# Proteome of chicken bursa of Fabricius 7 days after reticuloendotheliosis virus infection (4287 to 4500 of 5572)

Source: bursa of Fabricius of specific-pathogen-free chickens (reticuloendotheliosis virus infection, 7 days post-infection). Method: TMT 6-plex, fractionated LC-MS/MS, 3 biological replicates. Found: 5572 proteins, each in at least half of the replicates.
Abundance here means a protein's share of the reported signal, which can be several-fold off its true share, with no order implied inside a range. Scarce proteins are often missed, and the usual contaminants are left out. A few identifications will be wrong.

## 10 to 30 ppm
gene name	name
A0A1D5P580	Helicase C-terminal domain-containing protein
A0A1D5PIL3	HECT domain-containing protein
A0A1D5PJY5	RNA polymerase II subunit M
A0A1D5PRQ3	Zinc finger protein 217(predicted)
A0A1D5PUG2	Sarcosine dehydrogenase
A0A3Q2TVJ1	TTC5_OB domain-containing protein
A0A3Q2TY54	PLD phosphodiesterase domain-containing protein
A0A3Q2TYT6	PHD-type domain-containing protein
A0A3Q2TZR3	Chromodomain helicase DNA binding protein 3(predicted)
A0A3Q2U257	CHDCT2 domain-containing protein
A0A3Q2U2A4	DExH-box helicase 57(predicted)
A0A3Q2U3M1	Pre-mRNA 3 end processing protein WDR33(predicted)
A0A3Q2UE34	AIRS_C domain-containing protein
ABCA1	ATP-binding cassette transporter 1(predicted)
ABCC4	Multidrug resistance protein 4(predicted)
ABHD10	Abhydrolase domain containing 10
ABRAXAS1	BRCA1-A complex subunit Abraxas 1
ACOX3	Acyl-coenzyme A oxidase
ACSL5	AMP-binding domain-containing protein
ACTR3B	Actin-related protein 3B (Fragment)(predicted)
ADIPOQ	C1q domain-containing protein
AGA	Aspartylglucosaminidase(predicted)
AGO4	Protein argonaute-4
AK4	Adenylate kinase 4
AKR1B1	Aldo_ket_red domain-containing protein
ANKMY2	Ankyrin repeat and MYND domain-containing protein 2
ANKRD13D	Ankyrin repeat domain 13D
APOO	MICOS complex subunit
ARHGAP11B	Rho-GAP domain-containing protein
ARHGEF17	Rho guanine nucleotide exchange factor 17
ARL6IP5	PRA1 family protein 3
ASF1	Histone chaperone ASF1
AUP1	AUP1 lipid droplet regulating VLDL assembly factor
AVEN	Aven-like protein(predicted)
BTN1A1	TVC(predicted)
C	Leucine zipper transcription factor
C17H9orf78	Chromosome 9 open reading frame 78
C30H19orf53	Putative HSPC023 protein(predicted)
C7	Complement component 7(predicted)
C8A	Complement C8 alpha chain
CARNMT1	Carnosine N-methyltransferase
CCDC61	Centrosomal protein CCDC61
CCDC97	DUF2052 domain-containing protein
CCNYL1	Cyclin Y like 1
CCZ1	Vacuolar fusion protein CCZ1 homolog
CD109	CD109 molecule
CD36	Fatty acid translocase(predicted)
CDKAL1	CDK5 regulatory subunit associated protein 1 like 1
CENPI	Centromere protein I
CEP170B	CEP170_C domain-containing protein
CHRNA4	Neuronal acetylcholine receptor subunit alpha-4
CNRIP1	Cannabinoid receptor interacting protein 1(predicted)
CTNNBL1	Catenin beta like 1
CYB5B	Cytochrome b5 heme-binding domain-containing protein
DAAM2	Disheveled-associated activator of morphogenesis 2
DAB2IP	DAB2 interacting protein
DCTN5	Dynactin 5 (p25)(predicted)
DDA1	DET1- and DDB1-associated protein 1
DFNA5	Gasdermin E(predicted)
DHX35	DEAH-box helicase 35
DMBT1	Deleted in malignant brain tumors 1 protein, transcript variant X2(predicted)
DPH7	Diphthamide biosynthesis 7
DTD1	D-aminoacyl-tRNA deacylase
DTNA	Dystrobrevin
DUSP3	Dual specificity protein phosphatase
EAF2	ELL-associated factor 2
ECT2	Epithelial cell transforming 2
ELN	Elastin
EMC3	ER membrane protein complex subunit 3
EOGT	EGF domain-specific O-linked N-acetylglucosamine transferase
ERAL1	GTPase Era, mitochondrial
ETV6	ETS variant transcription factor 6(predicted)
F1NNM3	EEF1A lysine and N-terminal methyltransferase
F1P125	RAN binding protein 9
FAAP100	Homolog of human FancA associated protein of 100 kDa(predicted)
FAR1	Fatty acyl-CoA reductase 1
FAS	Fas ligand receptor soluble form (Fragment)(predicted)
FCHSD1	FCH and double SH3 domains 1
FECH	Ferrochelatase, mitochondrial
FGL2	Fibrinogen C-terminal domain-containing protein
FKBP11	Peptidylprolyl isomerase
GABARAPL2	GABA type A receptor associated protein like 2
GALNT12	Polypeptide N-acetylgalactosaminyltransferase
GFRA1	GDNF family receptor alpha-1
GMNN	Truncated geminin(predicted)
GNAI1	Guanine nucleotide-binding protein G(i) subunit alpha-1
GOLPH3	Z-linked golgi phosphoprotein 3(predicted)
GORAB	Golgin, RAB6 interacting
GPATCH1	G-patch domain containing 1
GTF3C3	General transcription factor IIIC subunit 3(predicted)
HERC2	E3 ubiquitin-protein ligase HERC2, transcript variant X1(predicted)
HYPK	Huntingtin interacting protein K(predicted)
IGHMBP2	Immunoglobulin mu DNA binding protein 2(predicted)
ING2	Inhibitor of growth protein
ITGB5	Integrin beta
KAT14	N-acetyltransferase domain-containing protein
KAT2A	Histone acetyltransferase
KCNMA1	Calcium-activated potassium channel subunit alpha-1
KNOP1	SMAP domain-containing protein
KRT6A	IF rod domain-containing protein
L2HGDH	L-2-hydroxyglutarate dehydrogenase
LAS1L	LAS1 like, ribosome biogenesis factor
LGALSL	Galectin-related protein
LOC101749352	Maestro heat like repeat family member 1
LOC424430	PKS_ER domain-containing protein
LOC424588	HECT domain-containing protein(predicted)
LONP2	Lon protease homolog 2, peroxisomal
MANBA	Mannosidase beta
MAP3K1	Mitogen-activated protein kinase kinase kinase 1
MAST2	Microtubule associated serine/threonine kinase 2
MDM1	Nuclear protein MDM1
MEAF6	Chromatin modification-related protein MEAF6
MED13	Mediator of RNA polymerase II transcription subunit 13
MED27	Mediator of RNA polymerase II transcription subunit 27(predicted)
MFGE8	Milk fat globule-EGF factor 8 protein(predicted)
MINPP1	Multiple inositol polyphosphate phosphatase 1
MKLN1	Muskelin 1(predicted)
MRPL51	Large ribosomal subunit protein mL51
MT1	Metallothionein
MYL12B	Myosin regulatory light chain 2, smooth muscle minor isoform
NAB1	Ngfi-A binding protein 1
NDUFAF2	NADH:ubiquinone oxidoreductase complex assembly factor 2(predicted)
NDUFB10	NADH:ubiquinone oxidoreductase subunit B10
NDUFB7	NADH:ubiquinone oxidoreductase subunit B7
NENF	Neudesin neurotrophic factor
NFAT5	RHD domain-containing protein
NFYA	Nuclear transcription factor Y subunit alpha(predicted)
NHE1	Sodium/hydrogen exchanger
NIPSNAP1	NIPSNAP domain-containing protein
NR2C1	Nuclear receptor subfamily 2 group C member 1(predicted)
NSMAF	Neutral sphingomyelinase activation associated factor
NSUN5	NOP2/Sun RNA methyltransferase 5
NUP43	Nucleoporin 43
OSBPL1A	Oxysterol-binding protein
P08286	Histone H1.10
P20763	Ig lambda chain C region
P3H1	Prolyl 3-hydroxylase 1
P68497	Metallothionein
PAG1	Phosphoprotein membrane anchor with glycosphingolipid microdomains 1
PBLD	Phenazine biosynthesis like protein domain containing(predicted)
PBX3	Homeobox domain-containing protein
PCNT	Pericentrin
PCYOX1L	Prenylcysteine oxidase 1 like
PDGFRB	Platelet derived growth factor receptor beta
PEAK1	Protein kinase domain-containing protein
PIGS	Phosphatidylinositol glycan anchor biosynthesis class S
PIK3C2A	Phosphatidylinositol-4-phosphate 3-kinase catalytic subunit type 2 alpha
POLR2H	DNA-directed RNA polymerases I, II, and III subunit RPABC3
PPFIBP2	PPFIA binding protein 2
PRKAB1	5AMP-activated protein kinase beta-1 non-catalytic subunit
PRKCZ	Protein kinase C
PSMD7	Proteasome 26S subunit, non-ATPase 7
PTK2B	Protein tyrosine kinase 2 beta
RAB3B	RAB3B, member RAS oncogene family
RAPGEF2	Rap guanine nucleotide exchange factor 2
RASA1	RAS p21 protein activator 1(predicted)
rbf	ATP synthase subunit e, mitochondrial
RCJMB04_14a17	GM2 ganglioside activator
REEP3	Receptor expression-enhancing protein
RELB	Transcription factor RelB homolog
RFX7	Regulatory factor X7
RIC8B	RIC8 guanine nucleotide exchange factor B
RNF126	RING-type domain-containing protein
RNF14	RBR-type E3 ubiquitin transferase
RNLS	Amino_oxidase domain-containing protein
SAAL1	Serum amyloid A like 1(predicted)
SDK1	Protein sidekick-1
SENP6	SUMO specific peptidase 6
SF3B5	Splicing factor 3B subunit 5
SGCB	Beta-sarcoglycan (Fragment)(predicted)
SH3BP2	SH3 domain binding protein 2(predicted)
SIK3	SIK family kinase 3
SLC30A7	Zinc transporter 7
SLC44A1	Solute carrier family 44 member 1
SNUPN	Snurportin-1
SPATA2	Spermatogenesis-associated protein 2 (Fragment)(predicted)
SPRYD7	SPRY domain-containing protein 7
STIM2	Stromal interaction molecule 2
STK17B	Protein kinase domain-containing protein
STX12	Syntaxin 12
STXBP3	Syntaxin binding protein 3(predicted)
SYNJ1	Synaptojanin 1
TAF12	TFIID_20kDa domain-containing protein
TBC1D22B	TBC1 domain family member 22B
TBC1D8	TBC1 domain family member 8
TDP2	Tyrosyl-DNA phosphodiesterase 2
TGS1	Trimethylguanosine synthase 1(predicted)
THG1L	tRNA(His) guanylyltransferase
TICAM1	TIR domain-containing adapter molecule 1
TKFC	Triokinase and FMN cyclase
TMEM38A	Trimeric intracellular cation channel type A
TMLHE	Trimethyllysine dioxygenase, mitochondrial
TOR1AIP2	Torsin 1A interacting protein 2
TP53RK	TP53 regulating kinase
TRIO	Trio Rho guanine nucleotide exchange factor
TRNT1	tRNA nucleotidyl transferase 1
TSC2	TSC complex subunit 2
TTC31	Tetratricopeptide repeat domain 31
TYMS	Thymidylat_synt domain-containing protein
UBE2F	NEDD8-conjugating enzyme UBE2F
UBE2Z	Ubiquitin conjugating enzyme E2 Z
UBE4A	U-box domain-containing protein
UCH-L1	Ubiquitin carboxyl-terminal hydrolase
UNG	Uracil-DNA glycosylase
UPRT	Uracil phosphoribosyltransferase homolog
USP16	Ubiquitin carboxyl-terminal hydrolase 16
VAMP3	V-SNARE coiled-coil homology domain-containing protein
VPREB3	V-set pre-B cell surrogate light chain 3
VPS39	CNH domain-containing protein
WASHC4	WASH complex subunit 4
WHSC1L1	Nuclear receptor binding SET domain protein 3
WRNIP1	WRN helicase interacting protein 1
ZMYND11	Zinc finger MYND-type containing 11
ZNF280D	Zinc finger protein 280D isoform A(predicted)